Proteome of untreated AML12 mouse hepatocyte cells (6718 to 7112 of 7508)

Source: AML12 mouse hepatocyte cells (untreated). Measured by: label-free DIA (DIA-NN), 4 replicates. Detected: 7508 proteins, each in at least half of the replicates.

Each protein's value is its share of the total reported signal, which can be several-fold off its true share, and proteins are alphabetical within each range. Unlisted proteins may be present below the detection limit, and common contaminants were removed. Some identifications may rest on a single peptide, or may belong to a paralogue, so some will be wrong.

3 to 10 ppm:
Abcb4/Abcb1a (Phosphatidylcholine translocator ABCB4); Abhd17c (Alpha/beta hydrolase domain-containing protein 17C); Acot4 (Peroxisomal succinyl-coenzyme A thioesterase); Adcy6 (Adenylate cyclase type 6); Adnp2 (Activity-dependent neuroprotector homeobox protein 2); Adprm (Manganese-dependent ADP-ribose/CDP-alcohol diphosphatase); Alg1 (Chitobiosyldiphosphodolichol beta-mannosyltransferase); Alkbh7 (Alpha-ketoglutarate-dependent dioxygenase alkB homolog 7, mitochondrial); Alox12 (Polyunsaturated fatty acid lipoxygenase ALOX12); Ankrd13c (Ankyrin repeat domain-containing protein 13C); Aox1 (Aldehyde oxidase 1); Ap5m1 (AP-5 complex subunit mu-1); Ap5z1 (AP-5 complex subunit zeta-1); Apbb1 (Amyloid beta precursor protein binding family B member 1); Apc (Adenomatous polyposis coli protein); Aplp2 (Amyloid beta precursor like protein 2); Appbp2 (Amyloid protein-binding protein 2); Arg1 (Arginase-1); Arhgap15 (Rho GTPase-activating protein 15).
Arhgap23 (Rho GTPase-activating protein 23); Ark2n (Protein ARK2N); Armc9 (LisH domain-containing protein ARMC9); Arnt (Aryl hydrocarbon receptor nuclear translocator); Asah2 (Neutral ceramidase); Ash1l (Histone-lysine N-methyltransferase ASH1L); Aspm (Abnormal spindle-like microcephaly-associated protein homolog); Atp9a/Atp9b (Probable phospholipid-transporting ATPase IIA); Atrn (Attractin); Atxn1l (Ataxin-1-like); Azi2 (5-azacytidine-induced protein 2); B1ARW8 (Uncharacterized protein C1orf122 homolog); Banp (Protein BANP); Bap1 (Ubiquitin carboxyl-terminal hydrolase BAP1); Bcar3 (Breast cancer anti-estrogen resistance protein 3 homolog); Bcl7b (B-cell CLL/lymphoma 7 protein family member B); Bco1 (Beta,beta-carotene 15,15'-dioxygenase); Birc5 (Baculoviral IAP repeat-containing protein 5); Bmal1 (Basic helix-loop-helix ARNT-like protein 1).
Bmpr1a (Bone morphogenetic protein receptor type-1A); Bola3 (BolA-like protein 3); Borcs6 (BLOC-1-related complex subunit 6); Brd9 (Bromodomain-containing protein 9); Brms1 (Breast cancer metastasis-suppressor 1 homolog); C1qtnf4 (Complement C1q tumor necrosis factor-related protein 4); C2cd2 (C2 domain-containing protein 2); Caap1 (Caspase activity and apoptosis inhibitor 1); Cbx4 (E3 SUMO-protein ligase CBX4); Ccdc117 (Coiled-coil domain-containing protein 117); Ccdc120 (Coiled-coil domain-containing protein 120); Ccdc61 (Centrosomal protein CCDC61); Ccdc88c (Protein Daple); Ccdc92 (Coiled-coil domain-containing protein 92); Ccndbp1 (Cyclin-D1-binding protein 1); Ccpg1 (Cell cycle progression protein 1); Cd163 (Scavenger receptor cysteine-rich type 1 protein M130); Cd276 (CD276 antigen); Cda (Cytidine deaminase).
Cdca2 (Cell division cycle-associated protein 2); Cdca3 (Cell division cycle-associated protein 3); Cdh9/Cdh6 (Cadherin-9); Cenpq (Centromere protein Q); Cep20 (Centrosomal protein 20); Cep250 (Centrosome-associated protein CEP250); Cep63 (Centrosomal protein of 63 kDa); Cfap410 (Cilia- and flagella-associated protein 410); Chsy1 (Chondroitin sulfate synthase 1); Chtf8 (Chromosome transmission fidelity protein 8 homolog); Cib1 (Calcium and integrin-binding protein 1); Clasrp (CLK4-associating serine/arginine rich protein); Clec16a (Protein CLEC16A); Clk1 (Dual specificity protein kinase CLK1); Clock (Circadian locomoter output cycles protein kaput); Cluap1 (Clusterin-associated protein 1); Cnnm4 (Metal transporter CNNM4); Cpne9/Cpne5/Cpne8 (Copine-9); Crcp (DNA-directed RNA polymerase III subunit RPC9).
Crebbp (Histone lysine acetyltransferase CREBBP); Crtc1 (CREB-regulated transcription coactivator 1); Ctdspl (CTD small phosphatase-like protein); Cyb561d2 (Transmembrane reductase CYB561D2); Cyp2d11 (Cytochrome P450 2D11); Cyp2d26 (Cytochrome P450 2D26); Ddc (Aromatic-L-amino-acid decarboxylase); Ddhd1 (Phospholipase DDHD1); Ddr1/Ddr2 (Epithelial discoidin domain-containing receptor 1); Desi2 (Deubiquitinase DESI2); Dgka (Diacylglycerol kinase alpha); Dgkd (Diacylglycerol kinase delta); Dgke (Diacylglycerol kinase epsilon); Dgkz (Diacylglycerol kinase zeta); Dhrsx (Polyprenol dehydrogenase); Dipk2a (Divergent protein kinase domain 2A); Dlg2 (Disks large homolog 2); Dmwd (Dystrophia myotonica WD repeat-containing protein); Dnajc25 (DnaJ homolog subfamily C member 25).
Dop1a (Protein DOP1A); Dusp23 (Dual specificity protein phosphatase 23); Dvl3 (Segment polarity protein dishevelled homolog DVL-3); Dync2i1 (Cytoplasmic dynein 2 intermediate chain 1); Dync2i2 (Cytoplasmic dynein 2 intermediate chain 2); E2f3 (Transcription factor E2F3); Ebag9 (Receptor-binding cancer antigen expressed on SiSo cells); Ebpl (Emopamil-binding protein-like); Edem1 (ER degradation-enhancing alpha-mannosidase-like protein 1); Efr3b/Efr3a (Protein EFR3 homolog B); Eif2ak4 (eIF-2-alpha kinase GCN2); Elf2 (ETS-related transcription factor Elf-2); Elmo1 (Engulfment and cell motility protein 1); Endov (Endonuclease V); Eps8l3 (Epidermal growth factor receptor kinase substrate 8-like protein 3); Ercc1 (DNA excision repair protein ERCC-1); Erich5 (Glutamate-rich protein 5); Esrra (Steroid hormone receptor ERR1); Etfrf1 (Electron transfer flavoprotein regulatory factor 1).
Faap100 (Fanconi anemia core complex-associated protein 100); Fam118b (Protein FAM118B); Fam185a (Protein FAM185A); Fancl (E3 ubiquitin-protein ligase FANCL); Fas (Tumor necrosis factor receptor superfamily member 6); Fbrs (Probable fibrosin-1); Fbxl15 (F-box/LRR-repeat protein 15); Fbxl4 (F-box/LRR-repeat protein 4); Fbxo7 (F-box only protein 7); Fbxo9 (F-box only protein 9); Fem1aa (Protein fem-1 homolog A-A); Ferry3 (FERRY endosomal RAB5 effector complex subunit 3); Fgd3 (FYVE, RhoGEF and PH domain-containing protein 3); Fhit (Bis(5'-adenosyl)-triphosphatase); Filip1l (Filamin A-interacting protein 1-like); Fkbpl (FK506-binding protein-like); Foxa2 (Hepatocyte nuclear factor 3-beta); Foxj3 (Forkhead box protein J3); Frmd4b (FERM domain-containing protein 4B).
Frs2 (Fibroblast growth factor receptor substrate 2); Gab2 (GRB2-associated-binding protein 2); Gas2l1 (GAS2-like protein 1); Gas2l3 (GAS2-like protein 3); Gata4 (Transcription factor GATA-4); Ggt1 (Glutathione hydrolase 1 proenzyme); Gimap9 (GTPase IMAP family member 9); Gls2 (Glutaminase liver isoform, mitochondrial); Gna14 (Guanine nucleotide-binding protein subunit alpha-14); Gpbp1 (Vasculin); Gpr137b (Integral membrane protein GPR137B); Gpsm2 (G-protein-signaling modulator 2); Grb14 (Growth factor receptor-bound protein 14); Grtp1 (Growth hormone-regulated TBC protein 1); Gse1 (Genetic suppressor element 1); Gtf2h3 (General transcription factor IIH subunit 3); Gtf3c6 (General transcription factor 3C polypeptide 6); Gvin1 (Interferon-induced very large GTPase 1); Gxylt1 (Glucoside xylosyltransferase 1).
Hcn3 (Potassium/sodium hyperpolarization-activated cyclic nucleotide-gated channel 3); Hdac5 (Histone deacetylase 5); Helz (Probable helicase with zinc finger domain); Herpud2 (Homocysteine-responsive endoplasmic reticulum-resident ubiquitin-like domain member 2 protein); Hhex (Hematopoietically-expressed homeobox protein Hhex); Hmbox1 (Homeobox-containing protein 1); Hsd3b7 (3 beta-hydroxysteroid dehydrogenase type 7); Ice1 (Little elongation complex subunit 1); Ids (Iduronate 2-sulfatase); Ift20 (Intraflagellar transport protein 20 homolog); Il1rap (Interleukin-1 receptor accessory protein); Il22ra1 (Interleukin-22 receptor subunit alpha-1); Il2rg (Cytokine receptor common subunit gamma); Ilrun (Protein ILRUN); Ing2 (Inhibitor of growth protein 2); Ints15 (Integrator complex subunit 15); Irak1 (Interleukin-1 receptor-associated kinase 1); Kank3 (KN motif and ankyrin repeat domain-containing protein 3); Kansl2 (KAT8 regulatory NSL complex subunit 2).
Kat6a (Histone acetyltransferase KAT6A); Kdm4a (Lysine-specific demethylase 4A); Kiaa0319l (Dyslexia-associated protein KIAA0319-like protein); Kif13a (Kinesin-like protein KIF13A); Klf12/Znf48/Klf3/… (Krueppel-like factor 12); Klhdc10 (Kelch domain-containing protein 10); Klhl2 (Kelch-like protein 2); Klhl20 (Kelch-like protein 20); Kmt2a (Histone-lysine N-methyltransferase 2A); Kmt5b (Histone-lysine N-methyltransferase KMT5B); Kptn (KICSTOR complex protein kaptin); Ksr1 (Kinase suppressor of Ras 1); Lcn2 (Neutrophil gelatinase-associated lipocalin); Lin54 (Protein lin-54 homolog); Lmtk2 (Serine/threonine-protein kinase LMTK2); Lnx2 (Ligand of Numb protein X 2); Lrif1 (Ligand-dependent nuclear receptor-interacting factor 1); Lrig1 (Leucine-rich repeats and immunoglobulin-like domains protein 1); Lrp6 (Low-density lipoprotein receptor-related protein 6).
Map2k5 (Dual specificity mitogen-activated protein kinase kinase 5); Map3k6 (Mitogen-activated protein kinase kinase kinase 6); Mapkap1 (Target of rapamycin complex 2 subunit MAPKAP1); Mast2 (Microtubule-associated serine/threonine-protein kinase 2); Maz (Myc-associated zinc finger protein); Mcfd2 (Multiple coagulation factor deficiency protein 2 homolog); Med21 (Mediator of RNA polymerase II transcription subunit 21); Med26 (Mediator of RNA polymerase II transcription subunit 26); Med28 (Mediator of RNA polymerase II transcription subunit 28); Med29 (Mediator of RNA polymerase II transcription subunit 29); Med7 (Mediator of RNA polymerase II transcription subunit 7); Mettl15 (12S rRNA N(4)-cytidine methyltransferase METTL15); Mettl8 (tRNA N(3)-cytidine methyltransferase METTL8, mitochondrial); Mex3d (RNA-binding protein MEX3D); Mfap3 (Microfibril-associated glycoprotein 3); Mgme1 (Mitochondrial genome maintenance exonuclease 1); Mgrn1 (E3 ubiquitin-protein ligase MGRN1); Miga2 (Mitoguardin 2); Mink1 (Misshapen-like kinase 1).
Mlx (Max-like protein X); Mms22l (Protein MMS22-like); Mnd1 (Meiotic nuclear division protein 1 homolog); Mpp2 (MAGUK p55 subfamily member 2); Mrm1 (rRNA methyltransferase 1, mitochondrial); Mrpl52 (Large ribosomal subunit protein mL52); Msl1 (Male-specific lethal 1 homolog); Msl2 (E3 ubiquitin-protein ligase MSL2); Mtatp6 (ATP synthase F(0) complex subunit a); Mtcl3 (Microtubule cross-linking factor 3); Mterf2 (Transcription termination factor 2, mitochondrial); Mterf3 (Transcription termination factor 3, mitochondrial); Mtss1 (Protein MTSS 1); Mus81 (Structure-specific endonuclease subunit MUS81); N4bp1 (NEDD4-binding protein 1); Naa80 (N-alpha-acetyltransferase 80); Nabp2 (SOSS complex subunit B1); Nacc2 (Nucleus accumbens-associated protein 2); Nat9 (Alpha/beta-tubulin-N-acetyltransferase 9).
Neil1 (Endonuclease 8-like 1); Nfil3 (Nuclear factor interleukin-3-regulated protein); Nfx1 (Transcriptional repressor NF-X1); Nid1 (Nidogen-1); Ninj1 (Ninjurin-1); Nme6 (Nucleoside diphosphate kinase 6); Nopchap1 (NOP protein chaperone 1); Nos1ap (Carboxyl-terminal PDZ ligand of neuronal nitric oxide synthase protein); Npat (Protein NPAT); Nr2c1 (Nuclear receptor subfamily 2 group C member 1); Nsd1 (Histone-lysine N-methyltransferase, H3 lysine-36 specific); Nudt1 (Oxidized purine nucleoside triphosphate hydrolase); Nudt22 (Uridine diphosphate glucose pyrophosphatase NUDT22); Nufip1 (FMR1-interacting protein NUFIP1); Oasl2 (2'-5'-oligoadenylate synthase-like protein 2); Parm1 (Prostate androgen-regulated mucin-like protein 1 homolog); Paxx (Protein PAXX); Pcnx3 (Pecanex-like protein 3); Pcolce (Procollagen C-endopeptidase enhancer 1).
Pde5a (cGMP-specific 3',5'-cyclic phosphodiesterase); Per1 (Period circadian protein homolog 1); Pex10 (Peroxisome biogenesis factor 10); Pex2 (Peroxisome biogenesis factor 2); Pex7 (Peroxisomal targeting signal 2 receptor); Phf20l1 (PHD finger protein 20-like protein 1); Phf8 (Histone lysine demethylase PHF8); Pigl (N-acetylglucosaminyl-phosphatidylinositol de-N-acetylase); Pja1 (E3 ubiquitin-protein ligase Praja-1); Pja2 (E3 ubiquitin-protein ligase Praja-2); Pkmyt1 (Membrane-associated tyrosine- and threonine-specific cdc2-inhibitory kinase); Plcl2 (Inactive phospholipase C-like protein 2); Plekhm1 (Pleckstrin homology domain-containing family M member 1); Pllp (Plasmolipin); Polg (DNA polymerase subunit gamma-1); Polr2m (DNA-directed RNA polymerase II subunit GRINL1A); Pot1 (Protection of telomeres protein 1); Ppp1r1b (Protein phosphatase 1 regulatory subunit 1B); Prcp (Lysosomal Pro-X carboxypeptidase).
Prdm10 (PR domain zinc finger protein 10); Prkd3 (Serine/threonine-protein kinase D3); Proc (Vitamin K-dependent protein C); Prorp (Mitochondrial ribonuclease P catalytic subunit); Q9CQ90 (Uncharacterized protein C9orf85 homolog); R3hdm4 (R3H domain-containing protein 4); Rab11a (Ras-related protein Rab-11A); Rab43 (Ras-related protein Rab-43); Rad51c (DNA repair protein RAD51 homolog 3); Rad51d (DNA repair protein RAD51 homolog 4); Rad54l2 (Helicase ARIP4); Rassf8 (Ras association domain-containing protein 8); Rell1 (RELT-like protein 1); Retreg1 (Reticulophagy regulator 1); Rfxap (Regulatory factor X-associated protein); Rgl3 (Ral guanine nucleotide dissociation stimulator-like 3); Rhod (Rho-related GTP-binding protein RhoD); Ric8b (Chaperone Ric-8B); Riox1 (Ribosomal oxygenase 1).
Rnaseh1 (Ribonuclease H1); Rnd3 (Rho-related GTP-binding protein RhoE); Rnf10 (E3 ubiquitin-protein ligase RNF10); Rnf11 (RING finger protein 11); Rnf123 (E3 ubiquitin-protein ligase RNF123); Rnf170 (E3 ubiquitin-protein ligase RNF170); Rnf5 (E3 ubiquitin-protein ligase RNF5); Romo1 (Reactive oxygen species modulator 1); Rpap2 (Putative RNA polymerase II subunit B1 CTD phosphatase Rpap2); Rxra/Rxrb (Retinoic acid receptor RXR-alpha); Samd1 (Sterile alpha motif domain-containing protein 1); Scap (Sterol regulatory element-binding protein cleavage-activating protein); Sdc1 (Syndecan-1); Sec11c (Signal peptidase complex catalytic subunit SEC11C); Sec16b (Protein transport protein Sec16B); Sema3c (Semaphorin-3C); Senp8 (Sentrin-specific protease 8); Sh3kbp1 (SH3 domain-containing kinase-binding protein 1); Sharpin (Sharpin).
Shb (SH2 domain-containing adapter protein B); Shprh (E3 ubiquitin-protein ligase SHPRH); Sik1 (Serine/threonine-protein kinase SIK1); Sirt3 (NAD-dependent protein deacetylase sirtuin-3); Slc19a2 (Thiamine transporter 1); Slc25a35 (Solute carrier family 25 member 35); Slc25a42 (Mitochondrial coenzyme A transporter SLC25A42); Slc35b3 (Adenosine 3'-phospho 5'-phosphosulfate transporter 2); Slc39a6 (Zinc transporter ZIP6); Slc48a1 (Heme transporter HRG1); Slc5a6 (Sodium-dependent multivitamin transporter); Slc6a4 (Sodium-dependent serotonin transporter); Slfn2 (Schlafen family member 2); Smn1 (Survival motor neuron protein); Snx16 (Sorting nexin-16); Snx33 (Sorting nexin-33); Sox15 (Transcription factor SOX-15); Sp2 (Transcription factor Sp2); Spint2 (Kunitz-type protease inhibitor 2).
Sppl2b (Signal peptide peptidase-like 2B); Srgap3 (SLIT-ROBO Rho GTPase-activating protein 3); St7 (Suppressor of tumorigenicity 7 protein); Stat5b (Signal transducer and activator of transcription 5B); Ston2 (Stonin-2); Stxbp4 (Syntaxin-binding protein 4); Sumf1 (Formylglycine-generating enzyme); Synj2 (Synaptojanin-2); Sys1 (Protein SYS1 homolog); Tbc1d12 (TBC1 domain family member 12); Tbc1d32 (Protein broad-minded); Tbc1d7 (TBC1 domain family member 7); Tceal9 (Transcription elongation factor A protein-like 9); Tec (Tyrosine-protein kinase Tec); Tent2 (Poly(A) RNA polymerase GLD2); Tesk2 (Dual specificity testis-specific protein kinase 2); Tfcp2 (Alpha-globin transcription factor CP2); Tfeb (Transcription factor EB); Tgfbr2 (TGF-beta receptor type-2).
Thumpd2 (U6 snRNA (guanine-N(2))-methyltransferase THUMPD2); Tmem143 (Transmembrane protein 143); Tmem161b (Transmembrane protein 161B); Tmem201 (Transmembrane protein 201); Tmem248 (Transmembrane protein 248); Tmtc4 (Protein O-mannosyl-transferase TMTC4); Tnk2 (Activated CDC42 kinase 1); Tor4a (Torsin-4A); Tprg1l (Tumor protein p63-regulated gene 1-like protein); Traf3ip1 (TRAF3-interacting protein 1); Trim21 (E3 ubiquitin-protein ligase TRIM21); Trmt44 (Probable tRNA (uracil-O(2)-)-methyltransferase); Trpm4 (Transient receptor potential cation channel subfamily M member 4); Tspan14 (Tetraspanin-14); Ttc17 (Tetratricopeptide repeat protein 17); Ttc7a (Tetratricopeptide repeat protein 7A); Ttc7b (Tetratricopeptide repeat protein 7B); Txnrd2/Txnrd1 (Thioredoxin reductase 2, mitochondrial); Tyk2 (Non-receptor tyrosine-protein kinase TYK2).
Tysnd1 (Peroxisomal leader peptide-processing protease); Ube2q2 (Ubiquitin-conjugating enzyme E2 Q2); Ube3d (E3 ubiquitin-protein ligase E3D); Ulk1 (Serine/threonine-protein kinase ULK1); Ulk3 (Serine/threonine-protein kinase ULK3); Unk (RING finger protein unkempt homolog); Upp1 (Uridine phosphorylase 1); Usp1 (Ubiquitin carboxyl-terminal hydrolase 1); Usp25 (Ubiquitin carboxyl-terminal hydrolase 25); Usp28 (Ubiquitin carboxyl-terminal hydrolase 28); Vangl1 (Vang-like protein 1); Vps54 (Vacuolar protein sorting-associated protein 54); Vsig10 (V-set and immunoglobulin domain-containing protein 10); Wasf1 (Actin-binding protein WASF1); Wdr83 (WD repeat domain-containing protein 83); Whr1 (Winged helix repair factor 1); Wrap53 (Telomerase Cajal body protein 1); Wrn (Bifunctional 3'-5' exonuclease/ATP-dependent helicase WRN); Wwtr1 (WW domain-containing transcription regulator protein 1).
Xkr9 (XK-related protein 9); Yipf5 (Protein YIPF5); Yju2b (Probable splicing factor YJU2B); Zbed3 (Zinc finger BED domain-containing protein 3); Zbtb1 (Zinc finger and BTB domain-containing protein 1); Zc3h3 (Zinc finger CCCH domain-containing protein 3); Zfp62 (Zinc finger protein 62); Zfyve21 (Zinc finger FYVE domain-containing protein 21); Zhx1 (Zinc fingers and homeoboxes protein 1); Zhx3 (Zinc fingers and homeoboxes protein 3); Znf106 (Zinc finger protein 106); Znf131 (Zinc finger protein 131); Znf346 (Zinc finger protein 346); Znf768 (Zinc finger protein 768); Znf787 (Zinc finger protein 787).